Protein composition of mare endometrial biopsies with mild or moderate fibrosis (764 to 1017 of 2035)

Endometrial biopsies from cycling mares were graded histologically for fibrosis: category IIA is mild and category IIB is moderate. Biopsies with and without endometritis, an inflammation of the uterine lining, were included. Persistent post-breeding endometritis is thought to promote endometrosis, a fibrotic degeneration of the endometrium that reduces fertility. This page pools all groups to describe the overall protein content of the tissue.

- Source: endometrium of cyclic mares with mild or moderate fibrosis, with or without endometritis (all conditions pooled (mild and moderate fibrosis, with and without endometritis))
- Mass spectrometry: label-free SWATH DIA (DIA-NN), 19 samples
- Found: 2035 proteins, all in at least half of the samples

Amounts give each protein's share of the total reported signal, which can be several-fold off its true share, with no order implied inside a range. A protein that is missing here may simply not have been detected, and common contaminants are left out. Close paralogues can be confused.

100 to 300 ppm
ATP synthase F1 subunit epsilon (A0A9L0RQ79); Medium-chain specific acyl-CoA dehydrogenase, mitochondrial (ACADM); Very long-chain specific acyl-CoA dehydrogenase, mitochondrial (ACADVL); Adaptor related protein complex 1 subunit beta 1 (AP1B1); Adipocyte plasma membrane-associated protein (APMAP); ADP-ribosylation factor 6 (ARF6); ADP ribosylation factor like GTPase 8B (ARL8B); Armadillo repeat containing 10 (ARMC10); ATP synthase subunit gamma (ATP5F1C).
Biphenyl hydrolase like (BPHL); Mitotic checkpoint protein BUB3 (BUB3); Cell adhesion molecule 1 (CADM1); CFD; Coronin (CORO1A); Carboxypeptidase D (CPD); Adapter molecule crk (CRK); Catenin beta 1 (CTNNB1); cytochrome-b5 reductase (CYB5R1).
Eukaryotic translation initiation factor 2 subunit 1 (EIF2S1); Eukaryotic translation initiation factor 3 subunit J (EIF3J); RNA-binding protein EWS (EWSR1); Fatty acid binding protein 5 (FABP5); Aldose 1-epimerase (GALM); Glucosamine-6-phosphate isomerase (GNPDA1); Glutathione S-transferase omega (GSTO1); 3-hydroxyisobutyryl-CoA hydrolase (HIBCH); Major histocompatibility complex, class II, DR alpha (HLA-DRA).
Integrin alpha-6 (ITGA6); Isovaleryl-CoA dehydrogenase, mitochondrial (IVD); Keratin, type II cytoskeletal 8 (KRT8); Lysosome-associated membrane glycoprotein 1 (LAMP1); Amine oxidase (LOC100147151); Leukotriene A(4) hydrolase (LTA4H); Protein LZIC (LZIC); Metadherin (MTDH); Unconventional myosin-Ic (MYO1C).
Nucleolar protein 58 (NOP58); 5'-nucleotidase (NT5E); Osteoclast-stimulating factor 1 (OSTF1); Protein kinase C and casein kinase substrate in neurons 2 (PACSIN2); non-specific serine/threonine protein kinase (PAK2); Poly [ADP-ribose] polymerase (PARP1); Protein disulfide-isomerase A5 (PDIA5); Prohibitin (PHB1); Perilipin (PLIN3).
Proteasome subunit alpha type (PSMA4); Proteasome 26S subunit, ATPase 4 (PSMC4); 26S proteasome non-ATPase regulatory subunit 2 (PSMD2); Pleiotrophin (PTN); Poly(U)-binding-splicing factor PUF60 (PUF60); RALY; 60S ribosomal protein L18a (RPL18A); Large ribosomal subunit protein eL24 (RPL24); Large ribosomal subunit protein eL30 (RPL30).
40S ribosomal protein S24 (RPS24); Small ribosomal subunit protein uS7 (RPS5); SUMO-activating enzyme subunit 1 (SAE1); Selenocysteine lyase (SCLY); Splicing factor 1 (SF1); Splicing factor 3B subunit 3 (SF3B3); SH3 domain-binding glutamic acid-rich-like protein 3 (SH3BGRL3); Alpha-synuclein (SNCA); Small nuclear ribonucleoprotein polypeptide A' (SNRPA1).
Tapasin (TAPBP); threonine--tRNA ligase (TARS1); Transcription intermediary factor 1-beta (TRIM28); UDP-N-acetylhexosamine pyrophosphorylase-like protein 1 (UAP1L1); Ubiquitin-conjugating enzyme E2 K (UBE2K); Ubiquitin carboxyl-terminal hydrolase 39 (USP39); Ubiquitin carboxyl-terminal hydrolase (USP5); Vesicle-associated membrane protein-associated protein A (VAPA); Vacuolar protein sorting-associated protein 35 (VPS35).

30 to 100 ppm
Ig-like domain-containing protein (A0A5F5PFM7); ATP synthase peripheral stalk subunit F6, mitochondrial (A0A9L0R3Z9); Protein S100-A8 (A0A9L0R7M6); NADP-dependent oxidoreductase domain-containing protein (A0A9L0R8X8); Ig-like domain-containing protein (A0A9L0RUW3); Serpin domain-containing protein (A0A9R1SM02); Mth938 domain-containing protein (AAMDC); Acetyl-CoA acyltransferase 2 (ACAA2); Afamin (AFM); 10-formyltetrahydrofolate dehydrogenase (ALDH1L1); N-acetylglucosamine-6-phosphate deacetylase (AMDHD2); ANP32E; AP complex subunit beta (AP2B1); Apolipoprotein A-IV (APOA4); Apolipoprotein C-III (APOC3); Apolipoprotein D (APOD); DCC-interacting protein 13-beta (APPL2); ARB2 cotranscriptional regulator A (ARB2A); Arpin (ARPIN); Arylsulfatase A (ARSA); Acid ceramidase (ASAH1); Argininosuccinate lyase (ASL); Aspartyl/asparaginyl beta-hydroxylase (ASPH); ATPase inhibitor, mitochondrial (ATP5IF1); V-type proton ATPase catalytic subunit A (ATP6V1A); Branched-chain-amino-acid aminotransferase (BCAT2).
Bridging integrator 1 (BIN1); 3'(2'),5'-bisphosphate nucleotidase 1 (BPNT1); Transcription factor BTF3 (BTF3L4); Basic leucine zipper and W2 domains 1 (BZW1); Complement component C9 (C9); Calcyclin binding protein (CACYBP); Cullin associated and neddylation dissociated 1 (CAND1); Caveolae associated protein 3 (CAVIN3); Cell division cycle 5 like (CDC5L); Cadherin-13 (CDH13); CDV3 homolog (CDV3); Major centromere autoantigen B (CENPB); 2',3'-cyclic-nucleotide 3'-phosphodiesterase (CNP); Collagen alpha-1(XII) chain (COL12A1); Coatomer subunit beta (COPB1); Coatomer subunit zeta (COPZ1); Cleavage and polyadenylation specificity factor subunit 6 (CPSF6); Exportin-2 (CSE1L); Casein kinase II subunit beta (CSNK2B); Cytochrome c1, heme protein, mitochondrial (CYC1); DNA damage-binding protein 1 (DDB1); D-dopachrome decarboxylase (DDT); Probable ATP-dependent RNA helicase DDX23 (DDX23); RNA helicase (DDX3X); Probable ATP-dependent RNA helicase DDX5 (DDX5); Probable ATP-dependent RNA helicase DDX6 (DDX6).
Protein DEK (DEK); Trans-1,2-dihydrobenzene-1,2-diol dehydrogenase (DHDH); ATP-dependent RNA helicase DHX15 (DHX15); H/ACA ribonucleoprotein complex subunit DKC1 (DKC1); Dihydrolipoyl dehydrogenase (DLD); Dynamin-2 (DNM2); Cytoplasmic dynein 1 heavy chain 1 (DYNC1H1); Delta(3,5)-Delta(2,4)-dienoyl-CoA isomerase, mitochondrial (ECH1); Endothelial differentiation-related factor 1 (EDF1); EH domain-containing protein 1 (EHD1); Eukaryotic translation initiation factor 3 subunit A (EIF3A); Eukaryotic translation initiation factor 3 subunit L (EIF3L); Echinoderm microtubule-associated protein-like 4 (EML4); Enolase-phosphatase E1 (ENOPH1); Epithelial cell adhesion molecule (EPCAM); Aminopeptidase (ERAP1); Endoplasmic reticulum resident protein 44 (ERP44); Eukaryotic peptide chain release factor subunit 1 (ETF1); Electron transfer flavoprotein subunit beta (ETFB); Fumarylacetoacetate hydrolase domain containing 2A (FAHD2A); Phenylalanine--tRNA ligase beta subunit (FARSB); Fibrillin-1 (FBN1); Glutathione hydrolase 5 proenzyme (GGT5); Mannose-1-phosphate guanylyltransferase catalytic subunit beta (GMPPB); GMP synthase [glutamine-hydrolyzing] (GMPS); Guanine nucleotide-binding protein subunit alpha (GNAQ).
Histidine--tRNA ligase, cytoplasmic (HARS1); Guanosine-3',5'-bis(diphosphate) 3'-pyrophosphohydrolase MESH1 (HDDC3); Vigilin (HDLBP); High mobility group protein B3 (HMGB3); Heteroous nuclear ribonucleoprotein F (HNRNPF); Hippocalcin-like protein 1 (HPCAL1); Heat shock protein 105 kDa (HSPH1); E3 ubiquitin-protein ligase HUWE1 (HUWE1); Immunity related GTPase Q (IRGQ); Ubiquitin-like protein ISG15 (ISG15); Inter-alpha-trypsin inhibitor heavy chain 2 (ITIH2); Inosine triphosphate pyrophosphatase (ITPA); Glutathione S-transferase LANCL1 (LANCL1); LIM domain and actin binding 1 (LIMA1); Lectin, mannose binding 1 (LMAN1); Lamin-B1 (LMNB1); Lamin-B2 (LMNB2); PrdX deacylase domain-containing protein 1 (LOC100052533); Enoyl reductase (ER) domain-containing protein (LOC100062369); U6 snRNA-associated Sm-like protein LSm2 (LSM2); Lymphocyte specific protein 1 (LSP1); Luc7-like protein (LUC7L2); Mago homolog, exon junction complex subunit (MAGOH); Mesencephalic astrocyte derived neurotrophic factor (MANF); Mitogen-activated protein kinase 14 (MAPK14); S-adenosylmethionine synthase (MAT2A).
60S ribosomal protein L36a (MGAT2); MOB1A; Protein NDRG2 (NDRG2); Cytochrome c oxidase subunit NDUFA4 (NDUFA4); Nuclear factor 1 (NFIC); Nipsnap homolog 2 (NIPSNAP2); NPC intracellular cholesterol transporter 2 (NPC2); NPL4 homolog, ubiquitin recognition factor (NPLOC4); Neuroplastin (NPTN); N-ribosyldihydronicotinamide:quinone dehydrogenase 2 (NQO2); Nuclear migration protein nudC (NUDC); Bis(5'-nucleosyl)-tetraphosphatase [asymmetrical] (NUDT2); 2-oxoglutarate dehydrogenase complex component E1 (OGDH); Obg-like ATPase 1 (OLA1); Parvin alpha (PARVA); PEST proteolytic signal-containing nuclear protein (PCNP); Programmed cell death protein 5 (PDCD5); Astrocytic phosphoprotein PEA-15 (PEA15); ATP-dependent 6-phosphofructokinase (PFKL); Pyridoxal phosphate homeostasis protein (PLPBP); Pinin (PNN); Periplakin (PPL); Polyglutamine-binding protein 1 (PQBP1); type I protein arginine methyltransferase (PRMT1); Phosphoribosyl pyrophosphate synthetase associated protein 1 (PRPSAP1); Proteasome subunit alpha type (PSMA3).
Proteasome subunit alpha type-5 (PSMA5); 26S proteasome regulatory subunit 7 (PSMC2); 26S proteasome regulatory subunit 8 (PSMC5); Proteasome 26S subunit, non-ATPase 12 (PSMD12); 26S proteasome non-ATPase regulatory subunit 3 (PSMD3); 26S proteasome non-ATPase regulatory subunit 6 (PSMD6); Phosphoserine phosphatase (PSPH); Purine rich element binding protein A (PURA); Purine rich element binding protein B (PURB); pyrroline-5-carboxylate reductase (PYCR3); Glutamine--tRNA ligase (QARS1); Queuosine 5'-phosphate N-glycosylase/hydrolase (QNG1); Ras-related protein Rab-18 (RAB18); small monomeric GTPase (RAB5C); small monomeric GTPase (RAB8B); PRA1 family protein (RABAC1); Ran-specific GTPase-activating protein (RANBP1); Regulator of chromosome condensation (RCC1); Protein RCC2 (RCC2); N-acylglucosamine 2-epimerase (RENBP); Raftlin, lipid raft linker 1 (RFTN1); Large ribosomal subunit protein uL22 (RPL17); Ribosomal protein L29 (RPL29); Large ribosomal subunit protein uL29 (RPL35); RAS related (RRAS); Succinate dehydrogenase [ubiquinone] flavoprotein subunit, mitochondrial (SDHA).
Vesicle-trafficking protein SEC22b (SEC22B); Protein transport protein SEC23 (SEC23A); SH3 and PX domain-containing protein 2B (SH3PXD2B); ATP synthase F(0) complex subunit e, mitochondrial (SLC49A3); Anion exchange protein (SLC4A1); Spermidine synthase (SRM); Translocon-associated protein subunit alpha (SSR1); Signal transducer and activator of transcription (STAT1); Sulfotransferase (SULT1C4); TAR DNA-binding protein 43 (TARDBP); Transcription elongation factor (TCEA1); Thyroid hormone receptor associated protein 3 (THRAP3); Transmembrane p24 trafficking protein 9 (TMED9); Transportin-1 (TNPO1); Tenascin XB (TNXB); Transthyretin (TTR); Elongation factor Tu (TUFM); Thioredoxin, mitochondrial (TXN2); Thioredoxin-like protein 1 (TXNL1); Ubiquitin conjugating enzyme E2 D2 (UBE2D2); Ubiquitin carboxyl-terminal hydrolase isozyme L1 (UCHL1); General vesicular transport factor p115 (USO1); Non-selective voltage-gated ion channel VDAC2 (VDAC2); Vacuolar protein sorting-associated protein VTA1 homolog (VTA1); Wiskott-Aldrich syndrome protein family member (WASF2); Zyxin (ZYX).